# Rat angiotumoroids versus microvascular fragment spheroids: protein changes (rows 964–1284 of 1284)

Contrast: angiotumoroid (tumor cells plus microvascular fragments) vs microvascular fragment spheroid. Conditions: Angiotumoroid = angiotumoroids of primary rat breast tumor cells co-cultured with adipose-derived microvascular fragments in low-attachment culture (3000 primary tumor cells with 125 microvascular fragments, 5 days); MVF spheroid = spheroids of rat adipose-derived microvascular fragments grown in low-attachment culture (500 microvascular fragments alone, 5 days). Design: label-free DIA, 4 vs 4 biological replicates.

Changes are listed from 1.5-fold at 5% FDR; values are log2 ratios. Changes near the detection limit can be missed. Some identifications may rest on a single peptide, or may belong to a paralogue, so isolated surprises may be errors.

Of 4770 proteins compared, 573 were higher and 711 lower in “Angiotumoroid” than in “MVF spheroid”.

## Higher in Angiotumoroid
- Mrpl23 – Large ribosomal subunit protein uL23m	+0.7, 4/4 agree
- Lrrc47 – Leucine rich repeat containing 47	+0.7, 4/4 agree
- Dpysl3 – Dihydropyrimidinase-related protein 3	+0.7, 4/4 agree
- Aimp2 – Aminoacyl tRNA synthase complex-interacting multifunctional protein 2	+0.7, 4/4 agree
- Flot2 – Flotillin-2	+0.7, 4/4 agree
- Ccdc115 – Coiled-coil domain containing 115	+0.7, 4/4 agree
- Idh3g – Isocitrate dehydrogenase [NAD] subunit gamma 1, mitochondrial	+0.7, 4/4 agree
- Eef1b2 – Elongation factor 1-beta	+0.7, 4/4 agree
- Eef1g – Elongation factor 1-gamma	+0.7, 4/4 agree
- Maged1 – Melanoma-associated antigen D1	+0.7, 4/4 agree
- Gmppb – GDP-mannose pyrophosphorylase B	+0.7, 4/4 agree
- Fam162a – Protein FAM162A	+0.7, 4/4 agree
- Capg – Macrophage-capping protein	+0.7, 4/4 agree
- Kif21a – Kinesin family member 21A	+0.7, 4/4 agree
- Me1 – NADP-dependent malic enzyme	+0.7, 4/4 agree
- Acsl3 – Fatty acid CoA ligase Acsl3	+0.7, 4/4 agree
- C1galt1c1 – C1GALT1-specific chaperone 1	+0.7, 4/4 agree
- Pla2g4a – Cytosolic phospholipase A2	+0.7, 4/4 agree
- Ttgn1 – Trans-Golgi network integral membrane protein TGN38	+0.7, 4/4 agree
- Dph6 – Diphthine--ammonia ligase	+0.7, 4/4 agree
- Nap1l1 – Nucleosome assembly protein 1-like 1	+0.7, 4/4 agree
- Kdsr – 3-dehydrosphinganine reductase	+0.7, 4/4 agree
- Ly96 – Lymphocyte antigen 96	+0.7, 4/4 agree
- Ecsit – Evolutionarily conserved signaling intermediate in Toll pathway, mitochondrial	+0.7, 4/4 agree
- Agpat1 – 1-acyl-sn-glycerol-3-phosphate acyltransferase	+0.7, 4/4 agree
- Psip1 – PC4 and SFRS1-interacting protein	+0.7, 4/4 agree
- Pvr – PVR cell adhesion molecule	+0.7, 4/4 agree
- Cmas – N-acylneuraminate cytidylyltransferase	+0.7, 4/4 agree
- Rab18 – Ras-related protein Rab-18	+0.7, 4/4 agree
- Abcf1 – ATP-binding cassette sub-family F member 1	+0.7, 4/4 agree
- Tk2 – Thymidine kinase 2	+0.7, 4/4 agree
- Selenoi – Selenoprotein I	+0.7, 4/4 agree
- Idh3B – Isocitrate dehydrogenase [NAD] subunit beta, mitochondrial	+0.7, 4/4 agree
- Dpcd – Protein DPCD	+0.7, 4/4 agree
- Arhgap10 – Rho GTPase activating protein 10	+0.7, 4/4 agree
- Mlycd – Malonyl-CoA decarboxylase, mitochondrial	+0.7, 4/4 agree
- Hacd3 – Very-long-chain (3R)-3-hydroxyacyl-CoA dehydratase	+0.7, 4/4 agree
- Iah1 – Isoamyl acetate-hydrolyzing esterase 1 homolog	+0.7, 4/4 agree
- Pgk1 – Phosphoglycerate kinase 1	+0.7, 4/4 agree
- Slc25a22 – Mitochondrial glutamate carrier 1	+0.7, 4/4 agree
- Ptgr3 – Zinc binding alcohol dehydrogenase, domain containing 2	+0.7, 4/4 agree
- Psmd5 – 26S proteasome non-ATPase regulatory subunit 5	+0.7, 4/4 agree
- Timm21 – Mitochondrial import inner membrane translocase subunit Tim21	+0.7, 3/3 agree
- Eif5 – Eukaryotic translation initiation factor 5	+0.7, 4/4 agree
- Diaph1 – Protein diaphanous homolog 1	+0.7, 4/4 agree
- Chm – Rab proteins geranylgeranyltransferase component A 1	+0.7, 4/4 agree
- Ebp – 3-beta-hydroxysteroid-Delta(8),Delta(7)-isomerase	+0.7, 4/4 agree
- Pdhx – Dihydrolipoamide acetyltransferase component of pyruvate dehydrogenase complex	+0.7, 4/4 agree
- Ptges – Prostaglandin E synthase	+0.7, 4/4 agree
- Ces1f – Liver carboxylesterase 1F	+0.6, 4/4 agree
- Gk – Glycerol kinase	+0.6, 4/4 agree
- Dnaja2 – DnaJ homolog subfamily A member 2	+0.6, 4/4 agree
- Ctsl – Procathepsin L	+0.6, 4/4 agree
- Nmt2 – Glycylpeptide N-tetradecanoyltransferase	+0.6, 4/4 agree
- Abhd11 – Abhydrolase domain containing 11	+0.6, 4/4 agree
- Pex11b – Peroxisomal biogenesis factor 11 beta	+0.6, 4/4 agree
- Lpgat1 – Lysophosphatidylglycerol acyltransferase 1	+0.6, 4/4 agree
- Pex14 – Peroxisomal membrane protein PEX14	+0.6, 4/4 agree
- Aldh4a1 – Delta-1-pyrroline-5-carboxylate dehydrogenase, mitochondrial	+0.6, 4/4 agree
- Eprs1 – Glutamyl-prolyl-tRNA synthetase	+0.6, 4/4 agree
- Timm10b – Mitochondrial import inner membrane translocase subunit Tim10 B	+0.6, 4/4 agree
- Dars1 – Aspartate--tRNA ligase, cytoplasmic	+0.6, 4/4 agree
- Cisd1 – CDGSH iron-sulfur domain-containing protein 1	+0.6, 4/4 agree
- Dnajb11 – DnaJ homolog subfamily B member 11	+0.6, 4/4 agree
- Enoph1 – Enolase-phosphatase E1	+0.6, 4/4 agree
- Nme2 – Nucleoside diphosphate kinase B	+0.6, 4/4 agree
- Abcd3 – ATP-binding cassette sub-family D member 3	+0.6, 4/4 agree
- Qars1 – Glutamine--tRNA ligase	+0.6, 4/4 agree
- Reep4 – Receptor expression-enhancing protein 4	+0.6, 4/4 agree
- Uqcc1 – Ubiquinol-cytochrome c reductase complex assembly factor 1	+0.6, 4/4 agree
- Pygb – Glycogen phosphorylase, brain form	+0.6, 4/4 agree
- Pea15 – Astrocytic phosphoprotein PEA-15	+0.6, 4/4 agree
- Kpna4 – Karyopherin subunit alpha 4	+0.6, 4/4 agree
- Pelo – Protein pelota homolog	+0.6, 4/4 agree
- Rdh14 – Retinol dehydrogenase 14	+0.6, 4/4 agree
- Tor1a – Torsin-1A	+0.6, 4/4 agree
- Tpd52l2 – Tumor protein D54	+0.6, 4/4 agree
- Prdx2 – Peroxiredoxin-2	+0.6, 4/4 agree
- Calu – Calumenin	+0.6, 4/4 agree
- Cdc37 – Hsp90 co-chaperone Cdc37	+0.6, 4/4 agree
- Txndc15 – Thioredoxin domain-containing protein 15	+0.6, 4/4 agree
- Tubb2a – Tubulin beta-2A chain	+0.6, 4/4 agree
- Itpa – Inosine triphosphate pyrophosphatase	+0.6, 4/4 agree
- Bcap31 – B-cell receptor-associated protein	+0.6, 4/4 agree
- Dbt – Dihydrolipoamide acetyltransferase component of pyruvate dehydrogenase complex	+0.6, 4/4 agree
- Slc25a4 – ADP/ATP translocase 1	+0.6, 4/4 agree
- Gpr107 – Protein GPR107	+0.6, 4/4 agree
- Tmx2 – Thioredoxin-related transmembrane protein 2	+0.6, 4/4 agree
- Emc3 – ER membrane protein complex subunit 3	+0.6, 4/4 agree
- Vim – Vimentin	+0.6, 4/4 agree
- Atp5po – ATP synthase peripheral stalk subunit OSCP, mitochondrial	+0.6, 4/4 agree
- Mcat – Malonyl-CoA-acyl carrier protein transacylase	+0.6, 4/4 agree
- Pitrm1 – Pitrilysin metalloproteinase 1	+0.6, 4/4 agree
- Shmt1 – Serine hydroxymethyltransferase	+0.6, 4/4 agree
- Pdia6 – Protein disulfide-isomerase A6	+0.6, 4/4 agree
- Timm9 – Mitochondrial import inner membrane translocase subunit Tim9	+0.6, 4/4 agree
- Idh3a – Isocitrate dehydrogenase [NAD] subunit alpha, mitochondrial	+0.6, 4/4 agree
- Slc25a3 – Solute carrier family 25 member 3	+0.6, 4/4 agree
- LOC102547850 – 15 kDa interferon-responsive protein-like	+0.6, 4/4 agree
- Bcl2l1 – Bcl-2-like protein 1	+0.6, 4/4 agree
- Srprb – Signal recognition particle receptor subunit beta	+0.6, 4/4 agree
- Tm9sf4 – Transmembrane 9 superfamily member 4	+0.6, 4/4 agree
- Fam136a – Protein FAM136A	+0.6, 4/4 agree
- Scrn2 – Secernin-2	+0.6, 4/4 agree
- Glod4 – Glyoxalase domain-containing protein 4	+0.6, 4/4 agree
- Mcts1 – Malignant T-cell-amplified sequence 1	+0.6, 4/4 agree
- ENSRNOG00000064540 – Histone H2B	+0.6, 4/4 agree
- Pym1 – PYM homolog 1, exon junction complex associated factor	+0.6, 4/4 agree
- Opa1 – Dynamin-like GTPase OPA1, mitochondrial	+0.6, 4/4 agree
- Slc25a11 – Mitochondrial 2-oxoglutarate/malate carrier protein	+0.6, 4/4 agree
- Aifm1 – Apoptosis-inducing factor 1, mitochondrial	+0.6, 4/4 agree
- Grsf1 – G-rich RNA sequence binding factor 1	+0.6, 4/4 agree
- Rab3gap2 – Rab3 GTPase-activating protein non-catalytic subunit	+0.6, 4/4 agree
- Phb1 – Prohibitin 1	+0.6, 4/4 agree
- Tmem97 – Sigma intracellular receptor 2	+0.6, 4/4 agree
- Ddx21 – Nucleolar RNA helicase 2	+0.6, 4/4 agree
- Dynlt3 – Dynein light chain Tctex-type 3	+0.6, 4/4 agree
- Pycr3 – Pyrroline-5-carboxylate reductase 3	+0.6, 4/4 agree
- Tmx4 – Thioredoxin-related transmembrane protein 4	+0.6, 4/4 agree
- Mgarp – Mitochondria-localized glutamic acid-rich protein	+0.6, 4/4 agree
- Arl6ip5 – PRA1 family protein 3	+0.6, 4/4 agree
- Uba5 – Ubiquitin-like modifier-activating enzyme 5	+0.6, 4/4 agree
- Rnpep – Aminopeptidase B	+0.6, 4/4 agree
- Anxa4 – Annexin A4	+0.6, 4/4 agree

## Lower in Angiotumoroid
- Plbd2 – Putative phospholipase B-like 2	-0.8, 4/4 agree
- Smpdl3b – Acid sphingomyelinase-like phosphodiesterase	-0.8, 4/4 agree
- Ilk – Scaffold protein ILK	-0.8, 4/4 agree
- Anxa1 – Annexin A1	-0.8, 4/4 agree
- Fto – Alpha-ketoglutarate-dependent dioxygenase FTO	-0.8, 4/4 agree
- Gstt3 – glutathione transferase	-0.8, 4/4 agree
- Fhl2 – Four and a half LIM domains protein 2	-0.8, 4/4 agree
- Prorsd1 – PrdX deacylase domain-containing protein 1	-0.8, 2/2 agree
- Sf3a3 – Splicing factor 3a, subunit 3	-0.8, 4/4 agree
- Gbp4 – Guanylate binding protein 4	-0.8, 4/4 agree
- Pla2g15 – Lysosomal phospholipase A and acyltransferase	-0.8, 4/4 agree
- Bcat2 – Branched-chain-amino-acid aminotransferase, mitochondrial	-0.8, 4/4 agree
- Gatd1 – Glutamine amidotransferase like class 1 domain containing 1	-0.8, 4/4 agree
- Ctbp2 – C-terminal-binding protein 2	-0.8, 4/4 agree
- Sdc4 – Syndecan-4	-0.8, 4/4 agree
- Clec2d11 – C-type lectin domain family 2 member D11	-0.8, 4/4 agree
- RT1-A1 – RT1 class Ia, locus A1	-0.8, 4/4 agree
- Ids – Iduronate 2-sulfatase	-0.8, 2/2 agree
- Ep300 – histone acetyltransferase	-0.8, 2/2 agree
- Poglut3 – Protein O-glucosyltransferase 3	-0.8, 4/4 agree
- Mbnl1 – Muscleblind-like splicing regulator 1	-0.8, 4/4 agree
- Nudt16 – Nudix hydrolase 16	-0.8, 4/4 agree
- Cemip2 – hyaluronoglucosaminidase	-0.8, 4/4 agree
- Aldh18a1 – Delta-1-pyrroline-5-carboxylate synthase	-0.8, 4/4 agree
- Fhl1 – Four and a half LIM domains protein 1	-0.8, 3/3 agree
- F13a1 – Coagulation factor XIII A chain	-0.8, 4/4 agree
- Oasl – 2'-5'-oligoadenylate synthase-like protein 1	-0.8, 4/4 agree
- Pcbp3 – Poly(rC) binding protein 3	-0.8, 2/2 agree
- Pofut2 – GDP-fucose protein O-fucosyltransferase 2	-0.8, 4/4 agree
- Tmlhe – Trimethyllysine dioxygenase, mitochondrial	-0.8, 4/4 agree
- Plpp3 – Phospholipid phosphatase 3	-0.8, 4/4 agree
- Itga5 – Integrin subunit alpha 5	-0.8, 4/4 agree
- Spart – Spartin	-0.8, 4/4 agree
- Smarca2 – SWI/SNF related, matrix associated, actin dependent regulator of chromatin, subfamily a, member 2	-0.8, 4/4 agree
- Lpp – Lipoma-preferred partner homolog	-0.8, 4/4 agree
- M6pr – Cation-dependent mannose-6-phosphate receptor	-0.8, 4/4 agree
- Polr2a – DNA-directed RNA polymerase subunit	-0.8, 4/4 agree
- Cpq – Carboxypeptidase Q	-0.8, 4/4 agree
- Ech1 – Delta(3,5)-Delta(2,4)-dienoyl-CoA isomerase, mitochondrial	-0.8, 4/4 agree
- Apex1 – DNA repair nuclease/redox regulator APEX1	-0.8, 4/4 agree
- Smarcc2 – SWI/SNF related, matrix associated, actin dependent regulator of chromatin, subfamily c, member 2	-0.8, 4/4 agree
- Pbx1 – PBX homeobox 1	-0.8, 3/3 agree
- Tln2 – Talin 2	-0.8, 4/4 agree
- Stxbp2 – Syntaxin-binding protein 2	-0.8, 4/4 agree
- Man1b1 – Endoplasmic reticulum mannosyl-oligosaccharide 1,2-alpha-mannosidase	-0.8, 3/3 agree
- Ublcp1 – Ubiquitin-like domain-containing CTD phosphatase 1	-0.8, 4/4 agree
- Pdcd4 – Programmed cell death protein 4	-0.8, 4/4 agree
- Mgat2 – Alpha-1,6-mannosyl-glycoprotein 2-beta-N-acetylglucosaminyltransferase	-0.8, 4/4 agree
- Unc93b1 – Unc-93 homolog B1, TLR signaling regulator	-0.8, 3/3 agree
- S100a16 – S100 calcium binding protein A16	-0.8, 3/3 agree
- Cnrip1 – CB1 cannabinoid receptor-interacting protein 1	-0.8, 4/4 agree
- Trim28 – Transcription intermediary factor 1-beta	-0.8, 4/4 agree
- Hsd17b8 – (3R)-3-hydroxyacyl-CoA dehydrogenase	-0.8, 2/2 agree
- Sfxn2 – Sidoreflexin	-0.8, 3/3 agree
- Ndufb10 – NADH dehydrogenase [ubiquinone] 1 beta subcomplex subunit 10	-0.8, 4/4 agree
- RT1-Aw2 – Class I histocompatibility antigen, Non-RT1.A alpha-1 chain	-0.8, 4/4 agree
- Ctbp1 – C-terminal-binding protein 1	-0.8, 4/4 agree
- Cdc23 – Cell division cycle 23	-0.8, 4/4 agree
- Ppp4r3a – Protein phosphatase 4, regulatory subunit 3A	-0.8, 4/4 agree
- Kyat1 – Kynurenine--oxoglutarate transaminase 1	-0.8, 4/4 agree
- Rsu1 – Ras suppressor protein 1	-0.8, 4/4 agree
- Khsrp – Far upstream element-binding protein 2	-0.7, 4/4 agree
- P2rx4 – P2X purinoceptor 4	-0.7, 4/4 agree
- Mettl26 – Methyltransferase-like 26	-0.7, 3/3 agree
- Idua – Alpha-L-iduronidase	-0.7, 4/4 agree
- Ca2 – Carbonic anhydrase 2	-0.7, 4/4 agree
- Mapre2 – Microtubule-associated protein RP/EB family member 2	-0.7, 4/4 agree
- Lsm14a – LSM14A mRNA processing body assembly factor	-0.7, 4/4 agree
- Trmt1 – tRNA (guanine(26)-N(2))-dimethyltransferase	-0.7, 4/4 agree
- Polr1c – DNA-directed RNA polymerases I and III subunit RPAC1	-0.7, 4/4 agree
- Nhlrc2 – NHL repeat containing 2	-0.7, 4/4 agree
- Selenof – Selenoprotein F	-0.7, 4/4 agree
- Exosc9 – Exosome complex component RRP45	-0.7, 3/3 agree
- Cnn3 – Calponin-3	-0.7, 4/4 agree
- Cpped1 – Serine/threonine-protein phosphatase CPPED1	-0.7, 4/4 agree
- Apbb1ip – Amyloid beta precursor protein binding family B member 1 interacting protein	-0.7, 4/4 agree
- Sf3b1 – Splicing factor 3b, subunit 1	-0.7, 4/4 agree
- Htatsf1 – HIV-1 Tat specific factor 1	-0.7, 4/4 agree
- Nfix – Nuclear factor 1	-0.7, 3/3 agree
- Eif4g3 – Eukaryotic translation initiation factor 4 gamma, 3	-0.7, 4/4 agree
- Lpar1 – Lysophosphatidic acid receptor 1	-0.7, 4/4 agree
- Gigyf2 – GRB10 interacting GYF protein 2	-0.7, 4/4 agree
- P16391 – RT1 class I histocompatibility antigen, AA alpha chain	-0.7, 4/4 agree
- Wdr18 – WD repeat-containing protein 18	-0.7, 4/4 agree
- Sympk – Symplekin	-0.7, 4/4 agree
- Ston1 – Stonin-1	-0.7, 4/4 agree
- Strn4 – Striatin 4	-0.7, 4/4 agree
- B3glct – Beta 3-glucosyltransferase	-0.7, 2/2 agree
- Pcca – Propionyl-CoA carboxylase alpha chain, mitochondrial	-0.7, 4/4 agree
- Qrich1 – Glutamine-rich 1	-0.7, 4/4 agree
- Elp2 – Elongator complex protein 2	-0.7, 4/4 agree
- Cyth2 – Cytohesin-2	-0.7, 4/4 agree
- Alg9 – Mannosyltransferase	-0.7, 4/4 agree
- Stard5 – StAR-related lipid transfer domain containing 5	-0.7, 3/3 agree
- Erp29 – Endoplasmic reticulum resident protein 29	-0.7, 4/4 agree
- Plekho2 – Pleckstrin homology domain containing O2	-0.7, 4/4 agree
- H4f3 – H1.3 linker histone, cluster member	-0.7, 4/4 agree
- Ctbs – Di-N-acetylchitobiase	-0.7, 4/4 agree
- Nasp – Nuclear autoantigenic sperm protein	-0.7, 4/4 agree
- ENSRNOG00000065146 – 60S ribosomal protein L13a	-0.7, 4/4 agree
- Mgat1 – Alpha-1,3-mannosyl-glycoprotein 2-beta-N-acetylglucosaminyltransferase	-0.7, 3/3 agree
- Slfn5 – Schlafen family member 5	-0.7, 4/4 agree
- Clasp1 – Cytoplasmic linker associated protein 1	-0.7, 4/4 agree
- Antxr2 – Anthrax toxin receptor	-0.7, 4/4 agree
- Plod1 – Procollagen-lysine,2-oxoglutarate 5-dioxygenase 1	-0.7, 4/4 agree
- Thumpd1 – THUMP domain containing 1	-0.7, 4/4 agree
- B2m – Beta-2-microglobulin	-0.7, 4/4 agree
- Pccb – Propionyl-CoA carboxylase beta chain, mitochondrial	-0.7, 4/4 agree
- Gm2a – GM2 ganglioside activator	-0.7, 4/4 agree
- Polr2i – DNA-directed RNA polymerase subunit	-0.7, 4/4 agree
- Tnip1 – TNFAIP3 interacting protein 1	-0.7, 4/4 agree
- Vcl – Vinculin	-0.7, 4/4 agree
- Hectd1 – E3 ubiquitin-protein ligase	-0.7, 4/4 agree
- Vamp2 – Vesicle-associated membrane protein 2	-0.7, 4/4 agree
- Irf2bp2 – Interferon regulatory factor 2 binding protein 2	-0.7, 4/4 agree
- Lman2l – Lectin, mannose-binding 2-like	-0.7, 3/3 agree
- Stx8 – Syntaxin-8	-0.7, 4/4 agree
- Dusp3 – Dual specificity protein phosphatase	-0.7, 4/4 agree
- Lancl1 – Glutathione S-transferase LANCL1	-0.7, 4/4 agree
- Asns – Asparagine synthetase [glutamine-hydrolyzing]	-0.7, 4/4 agree
- Isg15 – ISG15 ubiquitin-like modifier	-0.7, 4/4 agree
- Ndufb11 – NADH dehydrogenase [ubiquinone] 1 beta subcomplex subunit 11, mitochondrial	-0.7, 4/4 agree
- Arg1 – Arginase-1	-0.7, 4/4 agree
- Gopc – Golgi associated PDZ and coiled-coil motif containing	-0.7, 4/4 agree
- Higd1a – HIG1 domain family member 1A, mitochondrial	-0.7, 4/4 agree
- Pcdhga5 – Protocadherin gamma subfamily A, 1	-0.7, 4/4 agree
- Cybrd1/Cyb561a3 – Plasma membrane ascorbate-dependent reductase CYBRD1	-0.7, 4/4 agree
- Sh3gl1 – Endophilin-A2	-0.7, 4/4 agree
- Pi4ka – Phosphatidylinositol 4-kinase alpha	-0.7, 4/4 agree
- Picalm – Phosphatidylinositol-binding clathrin assembly protein	-0.7, 4/4 agree
- F9 – Coagulation factor IX	-0.7, 4/4 agree
- Jup – Junction plakoglobin	-0.7, 4/4 agree
- Tmbim6 – Bax inhibitor 1	-0.7, 4/4 agree
- Pygo2 – Pygopus family PHD finger 2	-0.7, 4/4 agree
- Atg4b – Cysteine protease ATG4B	-0.7, 4/4 agree
- Vps37c – VPS37C subunit of ESCRT-I	-0.7, 4/4 agree
- Ctsb – Cathepsin B	-0.7, 4/4 agree
- Dis3 – DIS3 homolog, exosome endoribonuclease and 3'-5' exoribonuclease	-0.7, 4/4 agree
- Ttc33 – Tetratricopeptide repeat domain 33	-0.6, 4/4 agree
- Sh2b1 – SH2B adapter protein 1	-0.6, 4/4 agree
- Sf3a1 – Splicing factor 3a, subunit 1	-0.6, 4/4 agree
- Pdpr – Pyruvate dehydrogenase phosphatase regulatory subunit	-0.6, 4/4 agree
- Ctnnd1 – Catenin delta 1	-0.6, 4/4 agree
- Riok3 – Serine/threonine-protein kinase RIO3	-0.6, 4/4 agree
- Dpy19l1 – Protein C-mannosyl-transferase DPY19L1	-0.6, 4/4 agree
- Fndc3b – Fibronectin type III domain containing 3B	-0.6, 4/4 agree
- Nt5c2 – Cytosolic purine 5'-nucleotidase	-0.6, 4/4 agree
- Gls – Glutaminase kidney isoform, mitochondrial	-0.6, 4/4 agree
- Creg1 – Cellular repressor of E1A-stimulated genes 1	-0.6, 4/4 agree
- Ppp1r7 – Protein phosphatase 1 regulatory subunit 7	-0.6, 4/4 agree
- Ndufa5 – NADH dehydrogenase [ubiquinone] 1 alpha subcomplex subunit 5	-0.6, 4/4 agree
- Gna13 – Guanine nucleotide-binding protein subunit alpha-13	-0.6, 4/4 agree
- Ncl – Nucleolin	-0.6, 4/4 agree
- Cbx1 – Chromobox 1	-0.6, 4/4 agree
- Ipo8 – Importin 8	-0.6, 4/4 agree
- Tmpo – Lamina-associated polypeptide 2, isoform beta	-0.6, 4/4 agree
- Pitpnc1 – Phosphatidylinositol transfer protein, cytoplasmic 1	-0.6, 4/4 agree
- Lims1 – LIM and senescent cell antigen-like-containing domain protein	-0.6, 4/4 agree
- Scpep1 – Retinoid-inducible serine carboxypeptidase	-0.6, 4/4 agree
- Irf2bp1 – Interferon regulatory factor 2 binding protein 1	-0.6, 3/3 agree
- Ap2a2 – AP-2 complex subunit alpha-2	-0.6, 4/4 agree
- Cluh – Clustered mitochondria protein homolog	-0.6, 4/4 agree
- Msi2 – Musashi RNA-binding protein 2	-0.6, 4/4 agree
- Hnrnpf – Heterogeneous nuclear ribonucleoprotein F	-0.6, 4/4 agree
- Nucb2 – Nucleobindin-2	-0.6, 4/4 agree
- Gbf1 – Golgi brefeldin A resistant guanine nucleotide exchange factor 1	-0.6, 4/4 agree
- Pcyox1 – Prenylcysteine oxidase 1	-0.6, 4/4 agree
- Slc12a4 – Solute carrier family 12 member 4	-0.6, 4/4 agree
- Mettl13 – EEF1A lysine and N-terminal methyltransferase	-0.6, 4/4 agree
- Ro60 – Ro60, Y RNA binding protein	-0.6, 4/4 agree
- Itgb1 – Integrin beta-1	-0.6, 4/4 agree
- Arfgap2 – ADP-ribosylation factor GTPase-activating protein 2	-0.6, 4/4 agree
- Nosip – Nitric oxide synthase-interacting protein	-0.6, 4/4 agree
- Gtf2f2 – General transcription factor IIF subunit 2	-0.6, 4/4 agree
- Man2c1 – Alpha-mannosidase 2C1	-0.6, 4/4 agree
- Eng – Endoglin	-0.6, 4/4 agree
- Ilkap – Integrin-linked kinase-associated serine/threonine phosphatase 2C	-0.6, 4/4 agree
- Erc1 – ELKS/Rab6-interacting/CAST family member 1	-0.6, 4/4 agree
- Naa20 – N(alpha)-acetyltransferase 20, NatB catalytic subunit	-0.6, 4/4 agree
- Mapkapk2 – non-specific serine/threonine protein kinase	-0.6, 4/4 agree
- Pop1 – POP1 homolog, ribonuclease P/MRP subunit	-0.6, 4/4 agree
- Ncln – BOS complex subunit NCLN	-0.6, 4/4 agree
- Gcn1 – GCN1 activator of EIF2AK4	-0.6, 4/4 agree
- Mms19 – MMS19 nucleotide excision repair protein	-0.6, 4/4 agree
- Hspb8 – Heat shock protein beta-8	-0.6, 4/4 agree
- Akr1c9 – 3-alpha-hydroxysteroid dehydrogenase	-0.6, 4/4 agree
- Anxa11 – Annexin	-0.6, 4/4 agree
- Slc48a1 – Heme transporter HRG1	-0.6, 4/4 agree
- Ube2o – Ubiquitin-conjugating enzyme E2O	-0.6, 4/4 agree
- Dus3l – tRNA-dihydrouridine(47) synthase [NAD(P)(+)]-like	-0.6, 4/4 agree
- Tbc1d17 – TBC1 domain family, member 17	-0.6, 4/4 agree
- Unc119b – Malectin	-0.6, 4/4 agree
- Gsta3 – Glutathione S-transferase alpha-3	-0.6, 4/4 agree
- Hnrnpul1 – Heterogeneous nuclear ribonucleoprotein U-like 1	-0.6, 4/4 agree
- Tpm4 – Tropomyosin alpha-4 chain	-0.6, 4/4 agree
- Lsm14b – LSM family member 14B	-0.6, 3/3 agree
- Slc17a5 – Sialin	-0.6, 4/4 agree